== Proteome of mouse cerebral cortex from 5xFAD and control males (rows 1–308 of 4321) ==

Cerebral cortex was dissected from male 5xFAD mice and non-transgenic littermate controls at 2 and 4 months of age and analysed by label-free proteomics, with all animals pooled here. The 5xFAD line carries five familial Alzheimer's disease mutations in human APP and PSEN1 and begins to form amyloid plaques at about 2 months. Mice were killed by cervical dislocation without perfusion.

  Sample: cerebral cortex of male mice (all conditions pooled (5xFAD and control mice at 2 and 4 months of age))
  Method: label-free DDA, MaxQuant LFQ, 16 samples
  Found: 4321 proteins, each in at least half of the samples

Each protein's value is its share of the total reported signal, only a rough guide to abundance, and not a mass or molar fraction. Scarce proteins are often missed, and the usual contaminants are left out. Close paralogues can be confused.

symbol	accession	protein_name	amount (ppm)
Atp1a3	Q6PIC6	Sodium/potassium-transporting ATPase subunit alpha-3	16000
Tuba1b	P05213	Tubulin alpha-1B chain	14000
Sptan1	A3KGU7	Spectrin alpha chain, non-erythrocytic 1	14000
Tubb4b	P68372	Tubulin beta-4B chain	14000
Gapdh	P16858	Glyceraldehyde-3-phosphate dehydrogenase	12000
Actb	P60710	Actin, cytoplasmic 1	12000
Cltc	Q68FD5	Clathrin heavy chain 1	11000
Dpysl2	O08553	Dihydropyrimidinase-related protein 2	9600
Atp5f1a	Q03265	ATP synthase F(1) complex subunit alpha, mitochondrial	9100
Ckb	Q04447	Creatine kinase B-type	8500
Aldoa	P05064	Fructose-bisphosphate aldolase A	8200
Mbp	P04370	Myelin basic protein	7800
Ywhaz	P63101	14-3-3 protein zeta/delta	7500
Sptbn1	Q62261	Spectrin beta chain, non-erythrocytic 1	7500
Hspa8	P63017	Heat shock cognate 71 kDa protein	7300
Pkm	P52480	Pyruvate kinase PKM	7300
Stxbp1	O08599	Syntaxin-binding protein 1	7100
Atp5f1b	P56480	ATP synthase F(1) complex catalytic subunit beta, mitochondrial	6900
Mdh2	P08249	Malate dehydrogenase, mitochondrial	6500
Eno1	P17182	Alpha-enolase	6000
Syn1	O88935	Synapsin-1	6000
Basp1	Q91XV3	Brain acid soluble protein 1	5600
Camk2a	P11798	Calcium/calmodulin-dependent protein kinase type II subunit alpha	5500
Cnp	P16330	2',3'-cyclic-nucleotide 3'-phosphodiesterase	5100
Slc25a4	P48962	ADP/ATP translocase 1	5100
Dnm1	P39053	Dynamin-1	5000
Atp1b1	P14094	Sodium/potassium-transporting ATPase subunit beta-1	5000
Nsf	P46460	Vesicle-fusing ATPase	5000
Slc1a2	P43006	Excitatory amino acid transporter 2	4900
Map2	P20357	Microtubule-associated protein 2	4700
Aco2	Q99KI0	Aconitate hydratase, mitochondrial	4600
Got2	P05202	Aspartate aminotransferase, mitochondrial	4500
Glul	P15105	Glutamine synthetase	4400
Atp1a1	Q8VDN2	Sodium/potassium-transporting ATPase subunit alpha-1	4400
Calm1	Q3UKW2	Calmodulin	4300
Hk1	P17710	Hexokinase-1	4200
Pgk1	P09411	Phosphoglycerate kinase 1	4100
Gnao1	P18872	Guanine nucleotide-binding protein G(o) subunit alpha	4000
Plp1	P60202	Myelin proteolipid protein	3900
Dync1h1	Q9JHU4	Cytoplasmic dynein 1 heavy chain 1	3900
Hsp90ab1	P11499	Heat shock protein HSP 90-beta	3800
Map1a	Q9QYR6	Microtubule-associated protein 1A	3600
Tpi1	P17751	Triosephosphate isomerase	3500
H4c1	P62806	Histone H4	3500
Vdac1	Q60932	Non-selective voltage-gated ion channel VDAC1	3500
Eef1a1	P10126	Elongation factor 1-alpha 1	3500
Ywhag	P61982	14-3-3 protein gamma	3500
Mdh1	P14152	Malate dehydrogenase, cytoplasmic	3400
Atp1a2	Q6PIE5	Sodium/potassium-transporting ATPase subunit alpha-2	3400
Atp6v1a	P50516	V-type proton ATPase catalytic subunit A	3300
Eno2	P17183	Gamma-enolase	3300
H2bc4/H2bc9/H2bc18/…	Q6ZWY9	Histone H2B type 1-C/E/G	3200
Nefm	P08553	Neurofilament medium polypeptide	3100
Sptbn2	Q68FG2	Spectrin beta chain	3000
Gpi	P06745	Glucose-6-phosphate isomerase	3000
Ldhb	P16125	L-lactate dehydrogenase B chain	2900
Gnb1	P62874	Guanine nucleotide-binding protein G(I)/G(S)/G(T) subunit beta-1	2900
Ywhae	P62259	14-3-3 protein epsilon	2900
Snap25	P60879	Synaptosomal-associated protein 25	2900
Ank2	S4R249		2900
Ncam1	P13595	Neural cell adhesion molecule 1	2800
Ap2b1	Q9DBG3	AP-2 complex subunit beta	2800
Syt1	P46096	Synaptotagmin-1	2800
Atp6v1b2	P62814	V-type proton ATPase subunit B, brain isoform	2800
Cfl1	P18760	Cofilin-1	2700
Atp2b1	G5E829	Plasma membrane calcium-transporting ATPase 1	2700
Ppp3ca	P63328	Protein phosphatase 3 catalytic subunit alpha	2700
Gpm6a	P35802	Neuronal membrane glycoprotein M6-a	2700
Stx1b	P61264	Syntaxin-1B	2600
Got1	P05201	Aspartate aminotransferase, cytoplasmic	2600
Tubb2a	Q7TMM9	Tubulin beta-2A chain	2600
Gap43	P06837	Neuromodulin	2500
Crmp1	Q6P1J1	Dihydropyrimidinase-related protein 1	2500
Septin5	Q9Z2Q6	Septin-5	2400
Septin7	E9Q1G8	Septin	2300
Hspd1	P63038	60 kDa heat shock protein, mitochondrial	2300
Idh3a	Q9D6R2	Isocitrate dehydrogenase [NAD] subunit alpha, mitochondrial	2300
Ap2a1	P17426	AP-2 complex subunit alpha-1	2300
Hsp90aa1	P07901	Heat shock protein HSP 90-alpha	2300
Hnrnpa2b1	O88569	Heterogeneous nuclear ribonucleoproteins A2/B1	2300
Aldoc	P05063	Fructose-bisphosphate aldolase C	2200
Ppia	P17742	Peptidyl-prolyl cis-trans isomerase A	2200
Bsn	O88737	Protein bassoon	2200
Camk2b	P28652	Calcium/calmodulin-dependent protein kinase type II subunit beta	2200
Snca	O55042	Alpha-synuclein	2200
Map6	Q7TSJ2	Microtubule-associated protein 6	2100
Uqcrc2	Q9DB77	Cytochrome b-c1 complex subunit 2, mitochondrial	2100
Tubb3	Q9ERD7	Tubulin beta-3 chain	2100
Ina	P46660	Alpha-internexin	2100
Gdi1	P50396	Rab GDP dissociation inhibitor alpha	2000
Plec	Q9QXS1	Plectin	2000
Uqcrc1	Q9CZ13	Cytochrome b-c1 complex subunit 1, mitochondrial	2000
Rps27a/Ubb/Ubc	P62983	Ubiquitin-ribosomal protein eS31 fusion protein	2000
Nefl	P08551	Neurofilament light polypeptide	2000
Uchl1	Q9R0P9	Ubiquitin carboxyl-terminal hydrolase isozyme L1	1900
H2ac20/Hist2h2aa1/H2aj	Q64523	Histone H2A type 2-C	1900
Mapt	P10637	Microtubule-associated protein tau	1900
Pacsin1	Q61644	Protein kinase C and casein kinase substrate in neurons protein 1	1900
Slc25a3	Q8VEM8	Solute carrier family 25 member 3	1900
Ppp2r1a	Q76MZ3	Serine/threonine-protein phosphatase 2A 65 kDa regulatory subunit A alpha isoform	1800
Ckmt1	P30275	Creatine kinase U-type, mitochondrial	1800
Cs	Q9CZU6	Citrate synthase, mitochondrial	1800
Immt	Q8CAQ8	MICOS complex subunit Mic60	1800
Vdac2	Q60930	Non-selective voltage-gated ion channel VDAC2	1800
Gfap	P03995	Glial fibrillary acidic protein	1800
Pgam1	Q9DBJ1	Phosphoglycerate mutase 1	1800
Uba1	Q02053	Ubiquitin-like modifier-activating enzyme 1	1800
Glud1	P26443	Glutamate dehydrogenase 1, mitochondrial	1800
Thy1	P01831	Thy-1 membrane glycoprotein	1700
Atp6v0a1	Q9Z1G4	V-type proton ATPase 116 kDa subunit a 1	1700
Atp2b2	Q9R0K7	Plasma membrane calcium-transporting ATPase 2	1700
Vsnl1	P62761	Visinin-like protein 1	1700
Pfkm	P47857	ATP-dependent 6-phosphofructokinase, muscle type	1700
Cntn1	P12960	Contactin-1	1600
Sod1	P08228	Superoxide dismutase [Cu-Zn]	1600
Map1b	P14873	Microtubule-associated protein 1B	1600
Atp2a2	O55143	Sarcoplasmic/endoplasmic reticulum calcium ATPase 2	1600
Syn2	Q64332	Synapsin-2	1600
Tppp	Q7TQD2	Tubulin polymerization-promoting protein	1500
Ldha	P06151	L-lactate dehydrogenase A chain	1500
Hspa4	Q61316	Heat shock 70 kDa protein 4	1500
Ap2m1	P84091	AP-2 complex subunit mu	1500
Snap91	Q61548	Clathrin coat assembly protein AP180	1500
Eef1a2	P62631	Elongation factor 1-alpha 2	1500
Sh3gl2	Q62420	Endophilin-A1	1500
Atp5po	Q9DB20	ATP synthase peripheral stalk subunit OSCP, mitochondrial	1500
Tpm3	D3Z6I8	Tropomyosin 3, gamma	1500
Myo5a	Q99104	Unconventional myosin-Va	1500
Pygb	Q8CI94	Glycogen phosphorylase, brain form	1400
Tubb4a	Q9D6F9	Tubulin beta-4A chain	1400
Vcp	Q01853	Transitional endoplasmic reticulum ATPase	1400
Synj1	Q8CHC4	Synaptojanin-1	1300
Epb41l3	Q9WV92	Band 4.1-like protein 3	1300
Rtn1	Q8K0T0	Reticulon-1	1300
Myh10	Q5SV64	Myosin-10	1300
Dld	O08749	Dihydrolipoyl dehydrogenase, mitochondrial	1300
Slc25a12	Q8BH59	Electrogenic aspartate/glutamate antiporter SLC25A12, mitochondrial	1300
Sncb	Q91ZZ3	Beta-synuclein	1300
Slc12a5	Q91V14	Solute carrier family 12 member 5	1300
Idh3b	Q91VA7	Isocitrate dehydrogenase	1300
Ywhab	Q9CQV8	14-3-3 protein beta/alpha	1300
Sdha	Q8K2B3	Succinate dehydrogenase [ubiquinone] flavoprotein subunit, mitochondrial	1300
Gpd2	Q64521	Glycerol-3-phosphate dehydrogenase, mitochondrial	1300
Nme2	Q01768	Nucleoside diphosphate kinase B	1300
Vdac3	Q60931	Non-selective voltage-gated ion channel VDAC3	1300
Atp6v1e1	P50518	V-type proton ATPase subunit E 1	1300
Napb	P28663	Beta-soluble NSF attachment protein	1300
Arf1/Arf3	P84078	ADP-ribosylation factor 1	1300
Fh	P97807	Fumarate hydratase, mitochondrial	1200
Atp5f1c	Q91VR2	ATP synthase F(1) complex subunit gamma, mitochondrial	1200
Syngap1	F6SEU4	Ras/Rap GTPase-activating protein SynGAP	1200
Cadps	Q80TJ1	Calcium-dependent secretion activator 1	1200
Pdha1	P35486	Pyruvate dehydrogenase E1 component subunit alpha, somatic form, mitochondrial	1200
Stip1	Q60864	Stress-induced-phosphoprotein 1	1200
Ap2a2	P17427	AP-2 complex subunit alpha-2	1200
Sv2a	Q9JIS5	Synaptic vesicle glycoprotein 2A	1200
Slc1a3	P56564	Excitatory amino acid transporter 1	1200
Pfkp	Q9WUA3	ATP-dependent 6-phosphofructokinase, platelet type	1200
Septin11	Q8C1B7	Septin-11	1200
Atp5pb	Q9CQQ7	ATP synthase peripheral stalk subunit b, mitochondrial	1200
Cend1	Q9JKC6	Cell cycle exit and neuronal differentiation protein 1	1200
Ywhah	P68510	14-3-3 protein eta	1200
Fscn1	Q61553	Fascin	1200
Dlg4	Q62108	Disks large homolog 4	1200
Eef2	P58252	Elongation factor 2	1200
Tuba1a	P68369	Tubulin alpha-1A chain	1200
Cplx2	P84086	Complexin-2	1200
Prdx5	P99029	Peroxiredoxin-5, mitochondrial	1200
Hnrnpk	P61979	Heterogeneous nuclear ribonucleoprotein K	1200
Tkt	P40142	Transketolase	1200
Nptn	P97300	Neuroplastin	1200
Prdx2	Q61171	Peroxiredoxin-2	1200
Cox4i1	P19783	Cytochrome c oxidase subunit 4 isoform 1, mitochondrial	1100
Ncdn	Q9Z0E0	Neurochondrin	1100
Gstm1	P10649	Glutathione S-transferase Mu 1	1100
Hspa9	P38647	Stress-70 protein, mitochondrial	1100
Syp	Q62277	Synaptophysin	1100
Stmn1	P54227	Stathmin	1100
Cap1	P40124	Adenylyl cyclase-associated protein 1	1100
Ogdh	Q60597	2-oxoglutarate dehydrogenase complex component E1	1100
Ca2	P00920	Carbonic anhydrase 2	1100
Prdx6	O08709	Peroxiredoxin-6	1100
Ndufs1	Q91VD9	NADH-ubiquinone oxidoreductase 75 kDa subunit, mitochondrial	1100
Coro1a	O89053	Coronin-1A	1000
Actn4	P57780	Alpha-actinin-4	1000
H3c2	P84228	Histone H3.2	1000
Pclo	Q9QYX7	Protein piccolo	1000
Stx1a	O35526	Syntaxin-1A	1000
Hnrnpa3	Q8BG05	Heterogeneous nuclear ribonucleoprotein A3	1000
Sirpa	P97797	Tyrosine-protein phosphatase non-receptor type substrate 1	1000
Marcks	P26645	Myristoylated alanine-rich C-kinase substrate	1000
Tnr	Q8BYI9	Tenascin-R	1000
Atp5pd	Q9DCX2	ATP synthase peripheral stalk subunit d, mitochondrial	990
Tuba4a	P68368	Tubulin alpha-4A chain	980
Add1	Q9QYC0	Alpha-adducin	980
Cand1	Q6ZQ38	Cullin-associated NEDD8-dissociated protein 1	970
Atp6v1c1	Q9Z1G3	V-type proton ATPase subunit C 1	970
Sucla2	Q9Z2I9	Succinate--CoA ligase [ADP-forming] subunit beta, mitochondrial	970
Rac1	P63001	Ras-related C3 botulinum toxin substrate 1	960
Abat	P61922	4-aminobutyrate aminotransferase, mitochondrial	960
Amph	Q7TQF7	Amphiphysin	960
Srcin1	Q9QWI6	SRC kinase signaling inhibitor 1	960
Wdr1	O88342	WD repeat-containing protein 1	950
Gda	Q9R111	Guanine deaminase	950
Rab3a	P63011	Ras-related protein Rab-3A	940
Hspa12a	Q8K0U4	Heat shock 70 kDa protein 12A	930
Tmsb4x	P20065	Thymosin beta-4	920
Uqcrfs1	Q9CR68	Cytochrome b-c1 complex subunit Rieske, mitochondrial	920
Dpysl5	Q9EQF6	Dihydropyrimidinase-related protein 5	920
Gnb2	P62880	Guanine nucleotide-binding protein G(I)/G(S)/G(T) subunit beta-2	910
Atp1b2	P14231	Sodium/potassium-transporting ATPase subunit beta-2	910
Acat1	Q8QZT1	Acetyl-CoA acetyltransferase, mitochondrial	910
Acot7	Q91V12	Cytosolic acyl coenzyme A thioester hydrolase	910
Plcb1	Q9Z1B3	1-phosphatidylinositol 4,5-bisphosphate phosphodiesterase beta-1	910
Matr3	Q8K310	Matrin-3	900
Dbn1	Q9QXS6	Drebrin	900
Clta	O08585	Clathrin light chain A	900
Mif	P34884	Macrophage migration inhibitory factor	900
Pebp1	P70296	Phosphatidylethanolamine-binding protein 1	890
Oxct1	Q9D0K2	Succinyl-CoA:3-ketoacid coenzyme A transferase 1, mitochondrial	890
Fasn	P19096	Fatty acid synthase	880
Sod2	P09671	Superoxide dismutase [Mn], mitochondrial	880
Pdia3	P27773	Protein disulfide-isomerase A3	880
Dnm1l	Q8K1M6	Dynamin-1-like protein	880
Slc25a22	Q9D6M3	Mitochondrial glutamate carrier 1	880
Rab1a	P62821	Ras-related protein Rab-1A	880
Nckap1	P28660	Nck-associated protein 1	870
Bin1	O08539	Myc box-dependent-interacting protein 1	870
Cyfip2	Q5SQX6	Cytoplasmic FMR1-interacting protein 2	870
Mtco2	P00405	Cytochrome c oxidase subunit 2	870
Ywhaq	P68254	14-3-3 protein theta	870
Dlat	Q8BMF4	Dihydrolipoyllysine-residue acetyltransferase component of pyruvate dehydrogenase complex, mitochondrial	860
Pdhb	Q9D051	Pyruvate dehydrogenase E1 component subunit beta, mitochondrial	860
Sirt2	Q8VDQ8	NAD-dependent protein deacetylase sirtuin-2	860
Cycs	P62897	Cytochrome c, somatic	860
Pura	P42669	Transcriptional activator protein Pur-alpha	860
Tubb5	P99024	Tubulin beta-5 chain	860
H1-2	P15864	Histone H1.2	860
Actn1	Q7TPR4	Alpha-actinin-1	850
Tufm	Q8BFR5	Elongation factor Tu, mitochondrial	850
Ppp3r1	Q63810	Calcineurin subunit B type 1	850
Gnai1	B2RSH2	Guanine nucleotide-binding protein G(i) subunit alpha-1	850
Slc25a5	P51881	ADP/ATP translocase 2	850
Gdi2	Q61598	Rab GDP dissociation inhibitor beta	840
Atp6v0d1	P51863	V-type proton ATPase subunit d 1	830
Calr	P14211	Calreticulin	820
Prdx1	P35700	Peroxiredoxin-1	820
Slc25a11	Q9CR62	Mitochondrial 2-oxoglutarate/malate carrier protein	820
Nfasc	E9PW06	Neurofascin	820
Opcml	Q6DFY2	Opioid binding protein/cell adhesion molecule-like	810
Gprin1	Q3UNH4	G protein-regulated inducer of neurite outgrowth 1	810
Cox6c	Q9CPQ1	Cytochrome c oxidase subunit 6C	800
Epb41l1	A2AUK5	Erythrocyte membrane protein band 4.1 like 1	800
Septin3	Q9Z1S5	Neuronal-specific septin-3	800
Prkcb	P68404	Protein kinase C beta type	800
Arpc2	Q9CVB6	Actin-related protein 2/3 complex subunit 2	800
Ahcyl1	Q80SW1	S-adenosylhomocysteine hydrolase-like protein 1	800
Gls	D3Z7P3	Glutaminase kidney isoform, mitochondrial	780
Dmxl2	Q8BPN8	DmX-like protein 2	780
Camkv	Q3UHL1	CaM kinase-like vesicle-associated protein	770
Vamp2	P63044	Vesicle-associated membrane protein 2	770
Ndrg2	Q9QYG0	Protein NDRG2	770
Phb2	O35129	Prohibitin-2	770
Prkcg	P63318	Protein kinase C gamma type	770
Mapk1	P63085	Mitogen-activated protein kinase 1	760
Hspa5	P20029	Endoplasmic reticulum chaperone BiP	760
Rtn4	Q99P72	Reticulon-4	760
Ndufa4	Q62425	Cytochrome c oxidase subunit NDUFA4	760
Atp5if1	O35143	ATPase inhibitor, mitochondrial	760
Dlg2	Q91XM9	Disks large homolog 2	750
Hsph1	Q61699	Heat shock protein 105 kDa	750
Opa1	P58281	Dynamin-like GTPase OPA1, mitochondrial	740
Psd3	Q2PFD7	PH and SEC7 domain-containing protein 3	740
Rtn3	Q9ES97	Reticulon-3	740
Slc17a7	Q3TXX4	Vesicular glutamate transporter 1	730
Slc3a2	P10852	Amino acid transporter heavy chain SLC3A2	720
Phf24	Q80TL4	PHD finger protein 24	720
Cox5a	P12787	Cytochrome c oxidase subunit 5A, mitochondrial	720
Gstp1/Gstp2	P19157	Glutathione S-transferase P 1	720
Gatd3	Q9D172	Glutamine amidotransferase-like class 1 domain-containing protein 3, mitochondrial	720
Lsamp	Q8BLK3	Limbic system-associated membrane protein	720
Atp6v1h	Q8BVE3	V-type proton ATPase subunit H	710
Dnajc5	P60904	DnaJ homolog subfamily C member 5	710
Arpc1a	Q9R0Q6	Actin-related protein 2/3 complex subunit 1A	700
Npepps	Q11011	Puromycin-sensitive aminopeptidase	700
Cct4	P80315	T-complex protein 1 subunit delta	690
Cadm3	Q99N28	Cell adhesion molecule 3	690
Atp2b4	Q6Q477	Plasma membrane calcium-transporting ATPase 4	690
Gstm5	P48774	Glutathione S-transferase Mu 5	690
Vps35	Q9EQH3	Vacuolar protein sorting-associated protein 35	680
Gria2	P23819	Glutamate receptor 2	680
Capza2	P47754	F-actin-capping protein subunit alpha-2	680
Oxr1	Q4KMM3	Oxidation resistance protein 1	680
Efhd2	Q9D8Y0	EF-hand domain-containing protein D2	670
Hspe1	Q64433	10 kDa heat shock protein, mitochondrial	670
Lasp1	Q61792	LIM and SH3 domain protein 1	670
Rap1gds1	E9Q912	Rap1 GTPase-GDP dissociation stimulator 1	670
Add2	Q9QYB8	Beta-adducin	670
Sfxn3	Q91V61	Sideroflexin-3	660
Cldn11	Q60771	Claudin-11	660
Gnaq	P21279	Guanine nucleotide-binding protein G(q) subunit alpha	660
Hnrnpl	G5E924	Heterogeneous nuclear ribonucleoprotein L	660
Rab6a	P35279	Ras-related protein Rab-6A	650
Dpysl3	Q62188	Dihydropyrimidinase-related protein 3	650
Cct8	P42932	T-complex protein 1 subunit theta	650
Ppp1ca	P62137	Serine/threonine-protein phosphatase PP1-alpha catalytic subunit	650
Ndufa8	Q9DCJ5	NADH dehydrogenase [ubiquinone] 1 alpha subcomplex subunit 8	650
Cox5b	P19536	Cytochrome c oxidase subunit 5B, mitochondrial	650

The most abundant proteins are typical of neural tissue: the neuronal sodium pump subunit Atp1a3, tubulins, spectrin, glycolytic enzymes and synaptic proteins such as Stxbp1 and synapsin-1. Glial markers also rank high, including the astrocyte glutamate transporter Slc1a2, glutamine synthetase and the myelin proteins Mbp, Cnp and Plp1.